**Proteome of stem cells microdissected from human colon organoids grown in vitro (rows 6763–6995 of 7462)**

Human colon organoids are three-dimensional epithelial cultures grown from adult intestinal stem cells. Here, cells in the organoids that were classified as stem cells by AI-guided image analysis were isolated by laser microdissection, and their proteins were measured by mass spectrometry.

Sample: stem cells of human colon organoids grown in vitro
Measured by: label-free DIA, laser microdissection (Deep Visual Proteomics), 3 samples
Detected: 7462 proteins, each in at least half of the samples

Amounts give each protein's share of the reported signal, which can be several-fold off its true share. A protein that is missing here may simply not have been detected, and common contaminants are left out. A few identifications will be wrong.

Acyl-CoA-binding domain-containing protein 6 (ACBD6): 7.8 ppm; Protein arginine N-methyltransferase 7 (PRMT7): 7.8 ppm; Transcription factor IIIB 90 kDa subunit (BRF1): 7.8 ppm; Transmembrane protein 62 (TMEM62): 7.8 ppm; Spindlin interactor and repressor of chromatin-binding protein (SPINDOC): 7.8 ppm; Transcription factor SPT20 homolog (SUPT20H): 7.8 ppm; Neuroendocrine protein 7B2 (SCG5): 7.8 ppm; Leukocyte receptor cluster member 8 (LENG8): 7.8 ppm; Rho guanine nucleotide exchange factor 28 (ARHGEF28): 7.8 ppm; Small integral membrane protein 26 (SMIM26): 7.8 ppm; Isoform of Q9ULG3, Uncharacterized protein CFAP92 (CFAP92): 7.8 ppm, found in 2 of 3; Actin-related protein 6 (ACTR6): 7.7 ppm; Speckle targeted PIP5K1A-regulated poly(A) polymerase (TUT1): 7.7 ppm; Ankyrin repeat domain-containing protein 10 (ANKRD10): 7.7 ppm; Centromere protein X (CENPX): 7.7 ppm; Sterol regulatory element-binding protein cleavage-activating protein (SCAP): 7.7 ppm; E3 ubiquitin-protein ligase MGRN1 (MGRN1): 7.7 ppm; Sterile alpha motif domain-containing protein 9 (SAMD9): 7.7 ppm.
Protein Hikeshi (HIKESHI): 7.7 ppm; Endosome-associated-trafficking regulator 1 (ENTR1): 7.7 ppm; Kinesin-like protein KIF16B (KIF16B): 7.7 ppm; Cell growth regulator with EF hand domain protein 1 (CGREF1): 7.7 ppm; Nuclease EXOG, mitochondrial (EXOG): 7.7 ppm; Deoxyhypusine synthase (DHPS): 7.7 ppm; Phosphatase and actin regulator 2 (PHACTR2): 7.7 ppm; Mediator of RNA polymerase II transcription subunit 9 (MED9): 7.7 ppm; Proline-rich protein 12 (PRR12): 7.6 ppm; Out at first protein homolog (OAF): 7.6 ppm; Methionine synthase reductase (MTRR): 7.6 ppm; tRNA N(3)-cytidine methyltransferase METTL2B (METTL2B): 7.6 ppm; Coiled-coil domain-containing protein R3HCC1L (R3HCC1L): 7.6 ppm; Sesquipedalian-1 (PHETA1): 7.6 ppm; WD repeat-containing protein 41 (WDR41): 7.6 ppm; Ultra-long-chain fatty acid omega-hydroxylase (CYP4F22): 7.6 ppm, found in 2 of 3; Zinc finger protein 644 (ZNF644): 7.6 ppm; Cadherin-related family member 2 (CDHR2): 7.6 ppm, found in 2 of 3.
Vesicle-associated membrane protein 2 (VAMP2): 7.6 ppm; Lysine-specific histone demethylase 2 (KDM1B): 7.6 ppm; Beta-1,3-galactosyltransferase 5 (B3GALT5): 7.6 ppm; Phosphatidylinositol-glycan-specific phospholipase D (GPLD1): 7.6 ppm, found in 2 of 3; Nischarin (NISCH): 7.6 ppm; Chromobox protein homolog 2 (CBX2): 7.6 ppm; Nuclear factor 1 X-type (NFIX): 7.6 ppm; Guanine nucleotide-binding protein G(o) subunit alpha (GNAO1): 7.6 ppm, found in 2 of 3; Basic salivary proline-rich protein 4 (PRB4): 7.5 ppm; Phosphatidylinositol 4,5-bisphosphate 3-kinase catalytic subunit beta isoform (PIK3CB): 7.5 ppm; Ankyrin repeat domain-containing protein 16 (ANKRD16): 7.5 ppm; Hepatocyte nuclear factor 1-beta (HNF1B): 7.5 ppm; GTP-binding protein 2 (GTPBP2): 7.5 ppm; E3 ubiquitin-protein ligase SH3RF2 (SH3RF2): 7.5 ppm; Cell division cycle-associated protein 2 (CDCA2): 7.5 ppm; DENN domain-containing protein 11 (DENND11): 7.5 ppm; Lymphocyte function-associated antigen 3 (CD58): 7.5 ppm; Probable ATP-dependent RNA helicase DDX59 (DDX59): 7.5 ppm.
Transcriptional adapter 1 (TADA1): 7.5 ppm; Thymidine kinase 2, mitochondrial (TK2): 7.5 ppm; Isochorismatase domain-containing protein 2 (ISOC2): 7.5 ppm; E3 ubiquitin-protein ligase TRIM38 (TRIM38): 7.5 ppm; Polyamine-transporting ATPase 13A2 (ATP13A2): 7.5 ppm; Factor VII-activating protease (HABP2): 7.5 ppm; Left-right determination factor 1 (LEFTY1): 7.5 ppm, found in 2 of 3; CBP80/20-dependent translation initiation factor (CTIF): 7.5 ppm; Receptor-type tyrosine-protein phosphatase delta (PTPRD): 7.5 ppm; Mediator of RNA polymerase II transcription subunit 27 (MED27): 7.5 ppm; DNA excision repair protein ERCC-1 (ERCC1): 7.4 ppm; PH domain leucine-rich repeat-containing protein phosphatase 2 (PHLPP2): 7.4 ppm; TBC1 domain family member 14 (TBC1D14): 7.4 ppm; Serine/threonine-protein kinase 32C (STK32C): 7.4 ppm; Mitochondrial thiamine pyrophosphate carrier (SLC25A19): 7.4 ppm; R3H domain-containing protein 2 (R3HDM2): 7.4 ppm, found in 2 of 3; 15-hydroxyprostaglandin dehydrogenase [NAD(+)] (HPGD): 7.4 ppm, found in 2 of 3; JmjC domain-containing protein 8 (JMJD8): 7.4 ppm.
Cytoskeleton-associated protein 2 (CKAP2): 7.4 ppm; Metalloproteinase inhibitor 3 (TIMP3): 7.4 ppm; Putative Polycomb group protein ASXL2 (ASXL2): 7.4 ppm; Male-enhanced antigen 1 (MEA1): 7.4 ppm, found in 2 of 3; Transmembrane protein 54 (TMEM54): 7.3 ppm; Protein EFR3 homolog A (EFR3A): 7.3 ppm; Insulin-like growth factor-binding protein 3 (IGFBP3): 7.3 ppm, found in 2 of 3; ER lumen protein-retaining receptor 1 (KDELR1): 7.3 ppm; HAUS augmin-like complex subunit 2 (HAUS2): 7.3 ppm; NF-kappa-B inhibitor epsilon (NFKBIE): 7.3 ppm; Probable helicase senataxin (SETX): 7.3 ppm; Protein phosphatase 1 regulatory subunit 12B (PPP1R12B): 7.3 ppm; Inositol polyphosphate 5-phosphatase K (INPP5K): 7.3 ppm; Metaxin-3 (MTX3): 7.3 ppm; DNA-directed RNA polymerase III subunit RPC2 (POLR3B): 7.3 ppm; Inactive rhomboid protein 2 (RHBDF2): 7.3 ppm; Bcl2-associated agonist of cell death (BAD): 7.3 ppm; Sterol 26-hydroxylase, mitochondrial (CYP27A1): 7.3 ppm, found in 2 of 3.
Twinkle mtDNA helicase (TWNK): 7.3 ppm; Presenilin-1 (PSEN1): 7.3 ppm; Lysosomal cobalamin transporter ABCD4 (ABCD4): 7.3 ppm; Nuclear receptor-interacting protein 1 (NRIP1): 7.3 ppm, found in 2 of 3; 2-oxoglutarate and iron-dependent oxygenase domain-containing protein 2 (OGFOD2): 7.3 ppm; 5-taurinomethyluridine-[tRNA] synthase subunit GTPB3, mitochondrial (GTPBP3): 7.3 ppm; Flavin-containing monooxygenase 5 (FMO5): 7.3 ppm; Zinc finger FYVE domain-containing protein 1 (ZFYVE1): 7.3 ppm; Tyrosine-protein phosphatase non-receptor type 13 (PTPN13): 7.3 ppm; G-protein coupled receptor-associated protein LMBRD2 (LMBRD2): 7.3 ppm; Intraflagellar transport protein 172 homolog (IFT172): 7.3 ppm; rRNA N(6)-adenosine-methyltransferase METTL5 (METTL5): 7.3 ppm; Discoidin, CUB and LCCL domain-containing protein 1 (DCBLD1): 7.2 ppm; cGMP-specific 3',5'-cyclic phosphodiesterase (PDE5A): 7.2 ppm; Zinc finger protein 524 (ZNF524): 7.2 ppm; RNA-binding protein MEX3A (MEX3A): 7.2 ppm; MAP/microtubule affinity-regulating kinase 3 (MARK3): 7.2 ppm; SH2B adapter protein 1 (SH2B1): 7.2 ppm.
RAD51-associated protein 1 (RAD51AP1): 7.2 ppm; GTPase IMAP family member 7 (GIMAP7): 7.2 ppm; Epsin-2 (EPN2): 7.2 ppm; Rho GDP-dissociation inhibitor 2 (ARHGDIB): 7.2 ppm; Phospholipase ABHD3 (ABHD3): 7.2 ppm; Serine/threonine-protein kinase Chk1 (CHEK1): 7.2 ppm; Transcription initiation factor TFIID subunit 8 (TAF8): 7.2 ppm; UDP-GlcNAc:betaGal beta-1,3-N-acetylglucosaminyltransferase 8 (B3GNT8): 7.2 ppm; DENN domain-containing protein 4B (DENND4B): 7.2 ppm; Max-binding protein MNT (MNT): 7.2 ppm; Palmitoyltransferase ZDHHC6 (ZDHHC6): 7.1 ppm; Serine/threonine-protein phosphatase 2A 55 kDa regulatory subunit B delta isoform (PPP2R2D): 7.1 ppm; Zinc finger protein 217 (ZNF217): 7.1 ppm; ER degradation-enhancing alpha-mannosidase-like protein 2 (EDEM2): 7.1 ppm; AP-4 complex subunit beta-1 (AP4B1): 7.1 ppm; Triacylglycerol hydrolase DDHD2 (DDHD2): 7.1 ppm; Peptidyl-prolyl cis-trans isomerase FKBP7 (FKBP7): 7.1 ppm; DNA-directed RNA polymerase III subunit RPC7 (POLR3G): 7.1 ppm, found in 2 of 3.
Inositol polyphosphate-5-phosphatase A (INPP5A): 7.1 ppm; Arrestin-C (ARR3): 7.1 ppm; Guanylin (GUCA2A): 7.1 ppm; Nectin-4 (NECTIN4): 7.1 ppm; Mediator of RNA polymerase II transcription subunit 26 (MED26): 7.1 ppm, found in 2 of 3; Nuclear factor of activated T-cells, cytoplasmic 2 (NFATC2): 7.1 ppm; Solute carrier family 12 member 4 (SLC12A4): 7.1 ppm; Liprin-alpha-3 (PPFIA3): 7.1 ppm; Beta-1,4-N-acetylgalactosaminyltransferase 3 (B4GALNT3): 7.1 ppm; Calcium-transporting ATPase type 2C member 2 (ATP2C2): 7 ppm; Transmembrane ascorbate-dependent reductase CYB561 (CYB561): 7 ppm; 5'-AMP-activated protein kinase subunit beta-2 (PRKAB2): 7 ppm; Ephrin-B2 (EFNB2): 7 ppm; GRB2-associated-binding protein 1 (GAB1): 7 ppm; Protein PRR14L (PRR14L): 7 ppm, found in 2 of 3; FK506-binding protein-like (FKBPL): 7 ppm; C4b-binding protein alpha chain (C4BPA): 7 ppm, found in 2 of 3; Rhomboid domain-containing protein 2 (RHBDD2): 7 ppm.
Glycerol kinase 5 (GK5): 7 ppm; Anaphase-promoting complex subunit 13 (ANAPC13): 7 ppm; Autophagy-related protein 2 homolog B (ATG2B): 7 ppm; Mothers against decapentaplegic homolog 1 (SMAD1): 7 ppm; Mannose-P-dolichol utilization defect 1 protein (MPDU1): 7 ppm; GATOR2 complex protein WDR24 (WDR24): 7 ppm; von Willebrand factor A domain-containing protein 5B2 (VWA5B2): 7 ppm; Pseudouridylate synthase PUS7L (PUS7L): 7 ppm; Apoptosis-stimulating of p53 protein 2 (TP53BP2): 7 ppm; Nuclear receptor coactivator 7 (NCOA7): 7 ppm, found in 2 of 3; RING finger and SPRY domain-containing protein 1 (RSPRY1): 7 ppm; Zinc finger protein 574 (ZNF574): 7 ppm; Alpha-amylase 1B (AMY1B/AMY1C/AMY1A): 7 ppm, found in 2 of 3; Apolipoprotein L2 (APOL2): 7 ppm; Aldehyde dehydrogenase family 3 member B1 (ALDH3B1): 7 ppm, found in 2 of 3; Cellular retinoic acid-binding protein 2 (CRABP2): 6.9 ppm, found in 2 of 3; Cytochrome P450 2D6 (CYP2D6): 6.9 ppm, found in 2 of 3; Bcl-2-like protein 12 (BCL2L12): 6.9 ppm, found in 2 of 3.
Methyltransferase HEMK2 (HEMK2): 6.9 ppm; Dual oxidase 2 (DUOX2): 6.9 ppm, found in 2 of 3; Transcription termination factor 3, mitochondrial (MTERF3): 6.9 ppm; UPF0690 protein C1orf52 (C1orf52): 6.9 ppm; Serine/threonine-protein kinase ULK3 (ULK3): 6.9 ppm; Nuclear envelope pore membrane protein POM 121 (POM121): 6.9 ppm; Semaphorin-3C (SEMA3C): 6.9 ppm; CREB-regulated transcription coactivator 1 (CRTC1): 6.9 ppm; Serine/threonine-protein kinase SIK3 (SIK3): 6.9 ppm; Disks large homolog 5 (DLG5): 6.9 ppm; Mitochondrial fission regulator 1 (MTFR1): 6.9 ppm; Transient receptor potential cation channel subfamily V member 2 (TRPV2): 6.9 ppm, found in 2 of 3; RNA-binding motif, single-stranded-interacting protein 1 (RBMS1): 6.9 ppm; ATPase family AAA domain-containing protein 3B (ATAD3B): 6.9 ppm; F-box/WD repeat-containing protein 11 (FBXW11): 6.8 ppm; Outer kinetochore KNL1 complex subunit KNL1 (KNL1): 6.8 ppm, found in 2 of 3; GPI ethanolamine phosphate transferase 1 (PIGN): 6.8 ppm; AP-5 complex subunit sigma-1 (AP5S1): 6.8 ppm.
Cytochrome c oxidase assembly protein COX18, mitochondrial (COX18): 6.8 ppm; Protein YIF1A (YIF1A): 6.8 ppm; BRCA2-interacting transcriptional repressor EMSY (EMSY): 6.8 ppm; Inter-alpha-trypsin inhibitor heavy chain H5 (ITIH5): 6.8 ppm, found in 2 of 3; Guanylate cyclase soluble subunit alpha-1 (GUCY1A1): 6.8 ppm; Intraflagellar transport protein 56 (IFT56): 6.8 ppm; Uncharacterized protein C9orf152 (C9orf152): 6.8 ppm; Bone morphogenetic protein 4 (BMP4): 6.8 ppm; RE1-silencing transcription factor (REST): 6.8 ppm; Neuropilin-1 (NRP1): 6.8 ppm; Transcription initiation factor TFIID subunit 12 (TAF12): 6.8 ppm; Protein SCAI (SCAI): 6.8 ppm; Fibroblast growth factor receptor 4 (FGFR4): 6.8 ppm; NAD-dependent protein deacetylase sirtuin-1 (SIRT1): 6.8 ppm; RB1-inducible coiled-coil protein 1 (RB1CC1): 6.8 ppm; Bifunctional 3'-5' exonuclease/ATP-dependent helicase WRN (WRN): 6.8 ppm; Ubiquitin-like protein 3 (UBL3): 6.8 ppm; Glutathione S-transferase theta-2 (GSTT2/GSTT2B): 6.8 ppm.
WASH complex subunit 2C (WASHC2C): 6.8 ppm; BTB/POZ domain-containing protein KCTD9 (KCTD9): 6.8 ppm; Solute carrier family 2, facilitated glucose transporter member 3 (SLC2A3/SLC2A14): 6.7 ppm; Integral membrane protein 2B (ITM2B): 6.7 ppm; Histone H1.1 (H1-1): 6.7 ppm; Proline and serine-rich protein 1 (PROSER1): 6.7 ppm; Radical S-adenosyl methionine domain-containing protein 1, mitochondrial (RSAD1): 6.7 ppm; Peptide chain release factor 1, mitochondrial (MTRF1): 6.7 ppm; Claudin-1 (CLDN1): 6.7 ppm; Mesoderm induction early response protein 3 (MIER3): 6.7 ppm, found in 2 of 3; Proteasome assembly chaperone 4 (PSMG4): 6.7 ppm; Protein disulfide isomerase CRELD2 (CRELD2): 6.7 ppm; Uridine diphosphate glucose pyrophosphatase NUDT22 (NUDT22): 6.7 ppm; Sorting nexin-8 (SNX8): 6.7 ppm; Stomatin (STOM): 6.7 ppm; Cyclin-dependent kinase inhibitor 1 (CDKN1A): 6.7 ppm; Protein MMP24OS (MMP24OS): 6.7 ppm; Phosphatidylinositol 5-phosphate 4-kinase type-2 beta (PIP4K2B): 6.6 ppm.
Pyridine nucleotide-disulfide oxidoreductase domain-containing protein 2 (PYROXD2): 6.6 ppm; Ral GTPase-activating protein subunit alpha-1 (RALGAPA1): 6.6 ppm; EH domain-containing protein 3 (EHD3): 6.6 ppm; Transcription factor JunB (JUNB): 6.6 ppm, found in 2 of 3; CD81 antigen (CD81): 6.6 ppm; Peptidyl-prolyl cis-trans isomerase FKBP1B (FKBP1B): 6.6 ppm, found in 2 of 3; Uncharacterized protein C1orf21 (C1orf21): 6.6 ppm; F-box/WD repeat-containing protein 9 (FBXW9): 6.6 ppm; Zinc finger CCHC domain-containing protein 3 (ZCCHC3): 6.6 ppm; Proton-coupled zinc antiporter SLC30A5 (SLC30A5): 6.6 ppm; Nuclear distribution protein nudE-like 1 (NDEL1): 6.6 ppm, found in 2 of 3; cGMP-inhibited 3',5'-cyclic phosphodiesterase 3A (PDE3A): 6.6 ppm, found in 2 of 3; Leucine rich adaptor protein 1-like (LURAP1L): 6.6 ppm; Src kinase-associated phosphoprotein 2 (SKAP2): 6.6 ppm, found in 2 of 3; Zinc finger protein 131 (ZNF131): 6.6 ppm; DDB1- and CUL4-associated factor 6 (DCAF6): 6.6 ppm; Corepressor interacting with RBPJ 1 (CIR1): 6.6 ppm.